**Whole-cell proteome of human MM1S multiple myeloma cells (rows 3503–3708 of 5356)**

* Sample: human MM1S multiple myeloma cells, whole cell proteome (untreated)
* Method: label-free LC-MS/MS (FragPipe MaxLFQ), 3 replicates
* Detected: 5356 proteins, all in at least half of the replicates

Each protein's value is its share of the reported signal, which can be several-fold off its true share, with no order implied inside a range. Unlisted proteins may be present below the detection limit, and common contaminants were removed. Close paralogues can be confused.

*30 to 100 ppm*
* AACS Acetoacetyl-CoA synthetase [Q86V21]
* ACY1 Aminoacylase-1 [Q03154]
* ADAM8 Disintegrin and metalloproteinase domain-containing protein 8 [P78325]
* AGMAT Guanidino acid hydrolase, mitochondrial [Q9BSE5]
* AHCYL2 Adenosylhomocysteinase 3 [Q96HN2]
* AK6 Adenylate kinase isoenzyme 6 [Q9Y3D8]
* AKAP8L A-kinase anchor protein 8-like [Q9ULX6]
* AKAP9 A-kinase anchor protein 9 [Q99996]
* ALAD Delta-aminolevulinic acid dehydratase [P13716]
* ANAPC1 Anaphase-promoting complex subunit 1 [Q9H1A4]
* APP Amyloid-beta precursor protein [P05067]
* ARID3A AT-rich interactive domain-containing protein 3A [Q99856]
* ARL14EP ARL14 effector protein [Q8N8R7]
* ARMH3 Armadillo-like helical domain-containing protein 3 [Q5T2E6]
* ATG2B Autophagy-related protein 2 homolog B [Q96BY7]
* ATRIP ATR-interacting protein [Q8WXE1]
* AVEN Cell death regulator Aven [Q9NQS1]
* B4GALT3 Beta-1,4-galactosyltransferase 3 [O60512]
* BORCS6 BLOC-1-related complex subunit 6 [Q96GS4]
* BORCS8 BLOC-1-related complex subunit 8 [Q96FH0]
* BPNT2 Golgi-resident adenosine 3',5'-bisphosphate 3'-phosphatase [Q9NX62]
* BRCC3 Lys-63-specific deubiquitinase BRCC36 [P46736]
* C8orf82 UPF0598 protein C8orf82 [Q6P1X6]
* CAPG Macrophage-capping protein [P40121]
* CAPN7 Calpain-7 [Q9Y6W3]
* CBR4 3-oxoacyl-[acyl-carrier-protein] reductase [Q8N4T8]
* CDS2 Phosphatidate cytidylyltransferase 2 [O95674]
* CEND1 Cell cycle exit and neuronal differentiation protein 1 [Q8N111]
* CERT1 Ceramide transfer protein [Q9Y5P4]
* CHMP7 Charged multivesicular body protein 7 [Q8WUX9]
* CMBL Carboxymethylenebutenolidase homolog [Q96DG6]
* CMTR1 Cap-specific mRNA (nucleoside-2'-O-)-methyltransferase 1 [Q8N1G2]
* CNOT6L CCR4-NOT transcription complex subunit 6-like [Q96LI5]
* COG7 Conserved oligomeric Golgi complex subunit 7 [P83436]
* COQ9 Ubiquinone biosynthesis protein COQ9, mitochondrial [O75208]
* CSNK1G2 Casein kinase I isoform gamma-2 [P78368]
* CUX1 Protein CASP [Q13948]
* DBR1 Lariat debranching enzyme [Q9UK59]
* DDB2 DNA damage-binding protein 2 [Q92466]
* DDX19A ATP-dependent RNA helicase DDX19A [Q9NUU7]
* DDX59 Probable ATP-dependent RNA helicase DDX59 [Q5T1V6]
* DGKE Diacylglycerol kinase epsilon [P52429]
* EED Polycomb protein EED [O75530]
* EIF4EBP2 Eukaryotic translation initiation factor 4E-binding protein 2 [Q13542]
* EIPR1 EARP and GARP complex-interacting protein 1 [Q53HC9]
* ETNK1 Ethanolamine kinase 1 [Q9HBU6]
* EXOC7 Exocyst complex component 7 [Q9UPT5]
* EZH2 Histone-lysine N-methyltransferase EZH2 [Q15910]
* FANCD2 Fanconi anemia group D2 protein [Q9BXW9]
* FBXO3 F-box only protein 3 [Q9UK99]
* FGD3 FYVE, RhoGEF and PH domain-containing protein 3 [Q5JSP0]
* FN1 Fibronectin [P02751]
* FNBP4 Formin-binding protein 4 [Q8N3X1]
* FTSJ1 tRNA (cytidine(32)/guanosine(34)-2'-O)-methyltransferase [Q9UET6]
* GALNT6 Polypeptide N-acetylgalactosaminyltransferase 6 [Q8NCL4]
* GALT Galactose-1-phosphate uridylyltransferase [P07902]
* GCC2 GRIP and coiled-coil domain-containing protein 2 [Q8IWJ2]
* GGACT Gamma-glutamylaminecyclotransferase [Q9BVM4]
* GGT1 Glutathione hydrolase 1 proenzyme [P19440]
* GIGYF2 GRB10-interacting GYF protein 2 [Q6Y7W6]
* GINS3 DNA replication complex GINS protein PSF3 [Q9BRX5]
* GK Glycerol kinase [P32189]
* GNPNAT1 Glucosamine 6-phosphate N-acetyltransferase [Q96EK6]
* GTF2E1 General transcription factor IIE subunit 1 [P29083]
* GTF3C4 General transcription factor 3C polypeptide 4 [Q9UKN8]
* HDDC3 Guanosine-3',5'-bis(diphosphate) 3'-pyrophosphohydrolase MESH1 [Q8N4P3]
* HEATR3 HEAT repeat-containing protein 3 [Q7Z4Q2]
* HIF1AN Hypoxia-inducible factor 1-alpha inhibitor [Q9NWT6]
* HMG20A High mobility group protein 20A [Q9NP66]
* HSH2D Hematopoietic SH2 domain-containing protein [Q96JZ2]
* IFIH1 Interferon-induced helicase C domain-containing protein 1 [Q9BYX4]
* IKZF1 DNA-binding protein Ikaros [Q13422]
* INSR Insulin receptor [P06213]
* INTS9 Integrator complex subunit 9 [Q9NV88]
* IRF2BPL Probable E3 ubiquitin-protein ligase IRF2BPL [Q9H1B7]
* ITSN2 Intersectin-2 [Q9NZM3]
* KBTBD4 Kelch repeat and BTB domain-containing protein 4 [Q9NVX7]
* KDSR 3-ketodihydrosphingosine reductase [Q06136]
* KHK Ketohexokinase [P50053]
* KNTC1 Kinetochore-associated protein 1 [P50748]
* MAD1L1 Mitotic spindle assembly checkpoint protein MAD1 [Q9Y6D9]
* MARS2 Methionine--tRNA ligase, mitochondrial [Q96GW9]
* MB21D2 Nucleotidyltransferase MB21D2 [Q8IYB1]
* MBOAT7 Membrane-bound acylglycerophosphatidylinositol O-acyltransferase MBOAT7 [Q96N66]
* MCU Calcium uniporter protein, mitochondrial [Q8NE86]
* MED16 Mediator of RNA polymerase II transcription subunit 16 [Q9Y2X0]
* METTL14 N(6)-adenosine-methyltransferase non-catalytic subunit METTL14 [Q9HCE5]
* METTL26 Methyltransferase-like 26 [Q96S19]
* MIPEP Mitochondrial intermediate peptidase [Q99797]
* MOCS3 Adenylyltransferase and sulfurtransferase MOCS3 [O95396]
* MPZL1 Myelin protein zero-like protein 1 [O95297]
* MTHFS 5-formyltetrahydrofolate cyclo-ligase [P49914]
* MTM1 Myotubularin [Q13496]
* NADK2 NAD kinase 2, mitochondrial [Q4G0N4]
* NARS2 Asparaginyl-tRNA synthetase [Q96I59]
* NDOR1 NADPH-dependent diflavin oxidoreductase 1 [Q9UHB4]
* NEDD4L E3 ubiquitin-protein ligase NEDD4-like [Q96PU5]
* NEMF Ribosome quality control complex subunit NEMF [O60524]
* NF2 Merlin [P35240]
* NFKBIA NF-kappa-B inhibitor alpha [P25963]
* NIPBL Nipped-B-like protein [Q6KC79]
* NMRK1 Nicotinamide riboside kinase 1 [Q9NWW6]
* NPTN Neuroplastin [Q9Y639]
* NR2C2AP Nuclear receptor 2C2-associated protein [Q86WQ0]
* NUP42 Nucleoporin NUP42 [O15504]
* ORC2 Origin recognition complex subunit 2 [Q13416]
* PALS2 Protein PALS2 [Q9NZW5]
* PANX1 Pannexin-1 [Q96RD7]
* PCF11 Pre-mRNA cleavage complex 2 protein Pcf11 [O94913]
* PDPR Pyruvate dehydrogenase phosphatase regulatory subunit, mitochondrial [Q8NCN5]
* PDRG1 p53 and DNA damage-regulated protein 1 [Q9NUG6]
* PHC2 Polyhomeotic-like protein 2 [Q8IXK0]
* PHIP PH-interacting protein [Q8WWQ0]
* PHKB Phosphorylase b kinase regulatory subunit beta [Q93100]
* PIP4K2B Phosphatidylinositol 5-phosphate 4-kinase type-2 beta [P78356]
* POLD2 DNA polymerase delta subunit 2 [P49005]
* POLD3 DNA polymerase delta subunit 3 [Q15054]
* POLR1B DNA-directed RNA polymerase I subunit RPA2 [Q9H9Y6]
* POLR3C DNA-directed RNA polymerase III subunit RPC3 [Q9BUI4]
* PPM1A Protein phosphatase 1A [P35813]
* PPM1F Protein phosphatase 1F [P49593]
* PPOX Protoporphyrinogen oxidase [P50336]
* PPP2R5D Serine/threonine-protein phosphatase 2A 56 kDa regulatory subunit delta isoform [Q14738]
* PRC1 Protein regulator of cytokinesis 1 [O43663]
* PRKACB cAMP-dependent protein kinase catalytic subunit beta [P22694]
* PRKCI Protein kinase C iota type [P41743]
* PSMG4 Proteasome assembly chaperone 4 [Q5JS54]
* PTPN12 Tyrosine-protein phosphatase non-receptor type 12 [Q05209]
* PTPRA Receptor-type tyrosine-protein phosphatase alpha [P18433]
* PXK PX domain-containing protein kinase-like protein [Q7Z7A4]
* PYROXD1 Pyridine nucleotide-disulfide oxidoreductase domain-containing protein 1 [Q8WU10]
* QPCTL Glutaminyl-peptide cyclotransferase-like protein [Q9NXS2]
* QTRT2 Queuine tRNA-ribosyltransferase accessory subunit 2 [Q9H974]
* RAB43 Ras-related protein Rab-43 [Q86YS6]
* RAB4A Ras-related protein Rab-4A [P20338]
* RABEP2 Rab GTPase-binding effector protein 2 [Q9H5N1]
* RABGAP1 Rab GTPase-activating protein 1 [Q9Y3P9]
* RBM34 RNA-binding protein 34 [P42696]
* RBM38 RNA-binding protein 38 [Q9H0Z9]
* RCC1L RCC1-like G exchanging factor-like protein [Q96I51]
* RCL1 RNA 3'-terminal phosphate cyclase-like protein [Q9Y2P8]
* RIF1 Telomere-associated protein RIF1 [Q5UIP0]
* RIOK2 Serine/threonine-protein kinase RIO2 [Q9BVS4]
* RNF2 E3 ubiquitin-protein ligase RING2 [Q99496]
* RNF25 E3 ubiquitin-protein ligase RNF25 [Q96BH1]
* RPRD1A Regulation of nuclear pre-mRNA domain-containing protein 1A [Q96P16]
* RRAGA Ras-related GTP-binding protein A [Q7L523]
* RRP7A Ribosomal RNA-processing protein 7 homolog A [Q9Y3A4]
* RSRC2 Arginine/serine-rich coiled-coil protein 2 [Q7L4I2]
* SCRN2 Secernin-2 [Q96FV2]
* SEC24B Protein transport protein Sec24B [O95487]
* SELENOI Ethanolaminephosphotransferase 1 [Q9C0D9]
* SERINC1 Serine incorporator 1 [Q9NRX5]
* SESN2 Sestrin-2 [P58004]
* SLC12A6 Solute carrier family 12 member 6 [Q9UHW9]
* SLC39A7 Zinc transporter SLC39A7 [Q92504]
* SMN1 Survival motor neuron protein [Q16637]
* SMPD4 Sphingomyelin phosphodiesterase 4 [Q9NXE4]
* SNF8 Vacuolar-sorting protein SNF8 [Q96H20]
* SNIP1 Smad nuclear-interacting protein 1 [Q8TAD8]
* SNX15 Sorting nexin-15 [Q9NRS6]
* SORD Sorbitol dehydrogenase [Q00796]
* SPINT1 Kunitz-type protease inhibitor 1 [O43278]
* SPTLC1 Serine palmitoyltransferase 1 [O15269]
* SRA1 Steroid receptor RNA activator 1 [Q9HD15]
* STAT5B Signal transducer and activator of transcription 5B [P51692]
* STXBP3 Syntaxin-binding protein 3 [O00186]
* SUGP2 SURP and G-patch domain-containing protein 2 [Q8IX01]
* SYF2 Pre-mRNA-splicing factor SYF2 [O95926]
* SYNJ2BP Synaptojanin-2-binding protein [P57105]
* TAB1 TGF-beta-activated kinase 1 and MAP3K7-binding protein 1 [Q15750]
* TCAF1 TRPM8 channel-associated factor 1 [Q9Y4C2]
* TCP11L1 T-complex protein 11-like protein 1 [Q9NUJ3]
* THEM4 Acyl-coenzyme A thioesterase THEM4 [Q5T1C6]
* THG1L Probable tRNA(His) guanylyltransferase [Q9NWX6]
* THOC6 THO complex subunit 6 [Q86W42]
* TMEM87B Transmembrane protein 87B [Q96K49]
* TMF1 TATA element modulatory factor [P82094]
* TMUB1 Transmembrane and ubiquitin-like domain-containing protein 1 [Q9BVT8]
* TNFRSF17 Tumor necrosis factor receptor superfamily member 17 [Q02223]
* TONSL Tonsoku-like protein [Q96HA7]
* TOR1AIP2 Torsin-1A-interacting protein 2 [Q8NFQ8]
* TOR2A Torsin-2A [Q5JU69]
* TOR3A Torsin-3A [Q9H497]
* TP53RK EKC/KEOPS complex subunit TP53RK [Q96S44]
* TRIP11 Thyroid receptor-interacting protein 11 [Q15643]
* TRMT61A tRNA (adenine(58)-N(1))-methyltransferase catalytic subunit TRMT61A [Q96FX7]
* TSEN15 tRNA-splicing endonuclease subunit Sen15 [Q8WW01]
* TTC19 Tetratricopeptide repeat protein 19, mitochondrial [Q6DKK2]
* UAP1L1 UDP-N-acetylhexosamine pyrophosphorylase-like protein 1 [Q3KQV9]
* UBAP1 Ubiquitin-associated protein 1 [Q9NZ09]
* UBE2B Ubiquitin-conjugating enzyme E2 B [P63146]
* UBE2G2 Ubiquitin-conjugating enzyme E2 G2 [P60604]
* URB2 Unhealthy ribosome biogenesis protein 2 homolog [Q14146]
* USP10 Ubiquitin carboxyl-terminal hydrolase 10 [Q14694]
* USP24 Ubiquitin carboxyl-terminal hydrolase 24 [Q9UPU5]
* UTP11 Probable U3 small nucleolar RNA-associated protein 11 [Q9Y3A2]
* VARS2 Valine--tRNA ligase, mitochondrial [Q5ST30]
* VPS33A Vacuolar protein sorting-associated protein 33A [Q96AX1]
* VPS35L VPS35 endosomal protein-sorting factor-like [Q7Z3J2]
* VPS52 Vacuolar protein sorting-associated protein 52 homolog [Q8N1B4]
* WAC WW domain-containing adapter protein with coiled-coil [Q9BTA9]
* YTHDF3 YTH domain-containing family protein 3 [Q7Z739]
* ZMYND8 MYND-type zinc finger-containing chromatin reader ZMYND8 [Q9ULU4]
* ZNF326 DBIRD complex subunit ZNF326 [Q5BKZ1]
* ZNF593 Zinc finger protein 593 [O00488]